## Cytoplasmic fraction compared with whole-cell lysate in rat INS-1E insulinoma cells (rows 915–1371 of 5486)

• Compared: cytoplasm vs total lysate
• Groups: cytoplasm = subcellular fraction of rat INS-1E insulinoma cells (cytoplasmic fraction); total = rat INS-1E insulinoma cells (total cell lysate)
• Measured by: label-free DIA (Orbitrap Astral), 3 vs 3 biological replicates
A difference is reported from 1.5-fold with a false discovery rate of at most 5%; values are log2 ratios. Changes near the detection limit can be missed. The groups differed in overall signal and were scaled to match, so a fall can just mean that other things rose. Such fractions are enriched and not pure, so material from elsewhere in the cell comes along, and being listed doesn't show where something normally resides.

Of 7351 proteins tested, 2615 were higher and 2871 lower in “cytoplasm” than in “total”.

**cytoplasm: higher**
symbol	log2_ratio
Rnf146	+1.4
Fmnl2	+1.4
Yrdc	+1.4
Mapre1	+1.4
Ferry3	+1.4
Mif4gd	+1.4
Mkks	+1.4
Tpmt	+1.4
Pcbd1	+1.4
Esd	+1.4
Eif5a2	+1.4
Rps6ka3	+1.4
Vasp	+1.4
Arhgdia	+1.4
Riok2	+1.4
Adap2	+1.4
Aars1	+1.4
Eif2b1	+1.4
Dera	+1.4
Actr2	+1.4
Ccs	+1.4
Scrn3	+1.4
Acyp1	+1.4
Akr1b1	+1.4
Sh2b3	+1.4
Map3k2	+1.4
Arpc5	+1.4
Tbcd	+1.4
Katnal1	+1.4
Myo9b	+1.4
Vta1	+1.4
Ppid	+1.4
Dph2	+1.4
Wdr44	+1.4
Rfk	+1.4
Ldhb	+1.4
Inpp4a	+1.4
Gpd1l	+1.4
Akr1a1	+1.4
Smug1	+1.4
Ccdc91	+1.4
Eloc	+1.4
Dalrd3	+1.4
Ube2e2	+1.4
Tcf25	+1.4
Hars1	+1.4
Amdhd2	+1.4
Mob3a	+1.4
Efl1	+1.4
Lcmt2	+1.4
Rwdd1	+1.4
Map2k4	+1.4
Rasa3	+1.4
Rex1bd	+1.4
Tsen15	+1.4
Vsnl1	+1.4
Ak1	+1.4
Crppa	+1.4
Arhgef18	+1.4
Bcl10	+1.4
Ikbkb	+1.4
Ostf1	+1.4
Snrk	+1.4
Bag6	+1.4
Cdk5	+1.4
Mcts1	+1.4
Htt	+1.4
Gnpda2	+1.4
Otud6b	+1.4
Spata20	+1.4
Abracl	+1.4
Drg2	+1.4
Asl	+1.4
Mapda	+1.4
Birc6	+1.4
Gch1	+1.4
Smyd3	+1.4
S100a10	+1.4
Espn	+1.4
Nap1l1	+1.4
Wnk1	+1.4
Mknk1	+1.4
Wsb1	+1.4
Uap1	+1.4
Gtf3a	+1.4
Optn	+1.4
Zfand6	+1.4
Septin6	+1.4
Ppp1r3d	+1.4
Fbxw17	+1.4
Impa2	+1.4
Uckl1	+1.4
Fbxw9	+1.4
Uros	+1.4
Arhgap29	+1.4
Bloc1s3	+1.4
Ca8	+1.4
Plcl1	+1.4
Sh3gl2	+1.4
Lxn	+1.4
Ppp2r2a	+1.4
Evl	+1.4
Adissp	+1.4
Camk1	+1.4
Pycard	+1.4
Pank4	+1.4
Eprs1	+1.4
Inpp5f	+1.4
Paics	+1.4
Pgbd5	+1.4
Cad	+1.4
Prkd1	+1.4
Setd7	+1.4
Eif2b4	+1.4
Xpnpep1	+1.4
Zc2hc1a	+1.4
Vcl	+1.4
Crtc2	+1.4
Pten	+1.4
Pik3ca	+1.4
Ccdc9b	+1.4
Scrn2	+1.4
Cbr3	+1.4
Mob1b	+1.4
Ubl4a	+1.4
Rnpepl1	+1.4
Thumpd3	+1.3
Papss2	+1.3
Mlx	+1.3
Alad	+1.3
Vcpkmt	+1.3
Eif1b	+1.3
Nampt	+1.3
Prkca	+1.3
Pik3ap1	+1.3
Phax	+1.3
Ddx19a	+1.3
Tagln2	+1.3
Map3k3	+1.3
Pik3r2	+1.3
Adh5	+1.3
Nagk	+1.3
Ptpn12	+1.3
Gdi2	+1.3
Aak1	+1.3
Chmp1b	+1.3
Pgp	+1.3
Arfgef1	+1.3
Gga1	+1.3
Casp3	+1.3
Akr1e2	+1.3
Pmm2	+1.3
Tes	+1.3
Mettl13	+1.3
Fam53c	+1.3
Rtkn2	+1.3
Hs1bp3	+1.3
Sgk3	+1.3
Ssna1	+1.3
Ppme1	+1.3
Map2k3	+1.3
Prpsap1	+1.3
Myo7b	+1.3
Ssh1	+1.3
Ndor1	+1.3
Ivns1abp	+1.3
Gpd1	+1.3
Cfl1	+1.3
Tars3	+1.3
Pde4d	+1.3
Uba1	+1.3
Chuk	+1.3
Pnp	+1.3
Nubp1	+1.3
Nek7	+1.3
Stard13	+1.3
St13	+1.3
Nasp	+1.3
Gart	+1.3
Tp53rkb	+1.3
Sh3kbp1	+1.3
Aldoa	+1.3
Ywhaz	+1.3
Phkb	+1.3
Cbr1	+1.3
Mtr	+1.3
Tbck	+1.3
Ipo9	+1.3
Stk4	+1.3
Cul1	+1.3
Rapgef1	+1.3
Shmt1	+1.3
Exoc6	+1.3
C11h3orf70	+1.3
Pmvk	+1.3
Adk	+1.3
Vps37b	+1.3
Wwc1	+1.3
Akt2	+1.3
Ccdc9	+1.3
Get4	+1.3
Cdan1	+1.3
Gclm	+1.3
Tsc2	+1.3
Dstn	+1.3
Spag9	+1.3
Tstd2	+1.3
Gsk3a	+1.3
Sos2	+1.3
Mapkapk5	+1.3
Snx2	+1.3
Vps50	+1.3
Lcp1	+1.3
Natd1	+1.3
Kif5c	+1.3
Ttl	+1.3
Stk39	+1.3
Katnb1	+1.3
Prkcd	+1.3
Lcmt1	+1.3
Hpgd	+1.3
Mvk	+1.3
Gsto1	+1.3
Wasl	+1.3
Asmtl	+1.3
Pcmt1	+1.3
Dnph1	+1.3
Mlxip	+1.3

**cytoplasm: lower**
gene	log2_ratio
Mgat2	-4.1
Nipsnap3a	-4.1
Bace2	-4.1
Atp9a	-4.1
Man2b1	-4.1
Slc38a4	-4.1
Mrpl12	-4.1
Cpn1	-4.1
Prss53	-4.1
Acot2	-4.1
Slc6a8	-4.1
Arl6ip1	-4.1
Ralb	-4.1
Ubtf	-4.1
Ddx46	-4.1
Clpb	-4.1
Sart1	-4.1
Cltrn	-4.1
Fam234a	-4.1
Galnt1	-4.1
Ctnnb1	-4.1
Mtx1	-4.1
Macrod1	-4.1
Pomgnt2	-4.1
P4hb	-4.1
Gns	-4.1
Txndc5	-4.1
Abcc8	-4.1
Ptprn2	-4.1
Slc12a2	-4.1
Cdk5rap3	-4.1
B1WC88	-4.1
Tmem130	-4.1
Mbd5	-4.1
Mydgf	-4.1
Fuca1	-4.1
Smarca5	-4.0
Hexa	-4.0
U2af1l4	-4.0
Slc29a4	-4.0
Itgb1	-4.0
Tm9sf2	-4.0
Acbd3	-4.0
Sec62	-4.0
Gosr1	-4.0
Fdft1	-4.0
Os9	-4.0
Pip4p2	-4.0
Ctsb	-4.0
Asah1	-4.0
Poglut3	-4.0
Nudt19	-4.0
Adra2a	-4.0
Bsg	-4.0
Pdcd11	-4.0
Matr3	-4.0
Chd4	-4.0
Atp2b3	-4.0
Wnt4	-4.0
Pigs	-4.0
Gfm2	-4.0
Chid1	-4.0
C1qtnf1	-4.0
Qsox2	-4.0
Nop2	-4.0
Atad3a	-4.0
Wls	-4.0
Fam185a	-4.0
Tomm70	-4.0
Nfasc	-4.0
Flot2	-4.0
Mbd2	-4.0
Dnajc10	-3.9
Mrpl1	-3.9
Naga	-3.9
Abcc3	-3.9
Ctsa	-3.9
Glb1	-3.9
Poglut1	-3.9
Atp6ap2	-3.9
Tmem167a	-3.9
Hsp90b1	-3.9
Chtopl1	-3.9
Poldip3	-3.9
Sqor	-3.9
Gnb1	-3.9
Pdhx	-3.9
U2af2	-3.9
Slc35e1	-3.9
Cr1l	-3.9
Numa1	-3.9
Calu	-3.9
Atp6v0a1	-3.9
Glyr1	-3.9
Stx1a	-3.9
App	-3.9
Fam241b	-3.9
Iapp	-3.9
Slc43a2	-3.9
Chmp6	-3.9
Atad1	-3.9
Cdk13	-3.9
Pde3b	-3.9
Tspan31	-3.9
Hexb	-3.9
Mug2	-3.9
Cmas	-3.9
Pip4p1	-3.9
Cdc5l	-3.9
Flot1	-3.9
Slc8a1	-3.9
Cpsf6	-3.8
B4gat1	-3.8
Zfp516	-3.8
Mal2	-3.8
Fut11	-3.8
Slc11a2	-3.8
Prpf38b	-3.8
Hax1	-3.8
Slc38a2	-3.8
Gusb	-3.8
Fkbp2	-3.8
Xxylt1	-3.8
Nfxl1	-3.8
Slc2a2	-3.8
LOC120095536	-3.8
Ctbs	-3.8
Cd47	-3.8
Tmem30a	-3.8
Nfu1	-3.8
Lemd3	-3.8
Plxnb2	-3.8
Ddx5	-3.8
Fstl4	-3.8
Nsf	-3.8
Leng8	-3.8
Acox1	-3.8
Srsf9	-3.8
Minpp1	-3.8
Pspc1	-3.8
Itln1	-3.8
Acsl1	-3.8
Slc7a1	-3.8
Itfg1	-3.8
Atp5mc1	-3.8
Lgmn	-3.8
Dnajb12	-3.8
Gng4	-3.8
Jup	-3.8
Gtf2i	-3.8
Vamp8	-3.8
Gcnt2	-3.8
Mta1	-3.8
Prpf38a	-3.8
Mrc2	-3.8
Cd151	-3.8
Dpp6	-3.7
Uxs1	-3.7
Enpp5	-3.7
Raver1	-3.7
Tspan13	-3.7
Brix1	-3.7
Rab3d	-3.7
Caap1	-3.7
Ctsf	-3.7
Smarcd2	-3.7
Ttyh2	-3.7
Smpd3	-3.7
Zfp326	-3.7
Spint2	-3.7
Rp9	-3.7
Recql	-3.7
Chd3	-3.7
Lrch4	-3.7
Hspa5	-3.7
Csnk1g3	-3.7
Atp6v0c	-3.7
Cd200	-3.7
Cbx4	-3.7
Plpp1	-3.7
Mt-nd5	-3.7
Nsmce4a	-3.7
Matn2	-3.7
Sdf4	-3.7
Gng12	-3.7
Smarcc2	-3.7
Gnaz	-3.7
Atp6v0d1	-3.7
P4ha1	-3.7
Ctcf	-3.7
Igf1r	-3.7
Plscr3	-3.7
Hacl1	-3.7
Enpp4	-3.7
Hnrnpa0	-3.7
Dhrs7	-3.7
Ncam1	-3.7
Lgals3bp	-3.7
Smu1	-3.7
Mafg	-3.7
Ints6	-3.7
Golgb1	-3.7
Tmem70	-3.7
Tmem63a	-3.7
Odr4	-3.7
Gng3	-3.7
Slc25a25	-3.7
Itga3	-3.7
Bet1l	-3.6
Kiaa1549	-3.6
Gatad2a	-3.6
Son	-3.6
Thoc2	-3.6
Zfp638	-3.6
Ufl1	-3.6
Abhd11	-3.6
Zfp385a	-3.6
Tmem100	-3.6
Olfm1	-3.6
Stx3	-3.6
Ppig	-3.6
Terf2	-3.6
Atp2b2	-3.6
Pitrm1	-3.6
Srsf10	-3.6
Dhx16	-3.6
Prc1	-3.6
Cxxc5	-3.6
Lamtor1	-3.6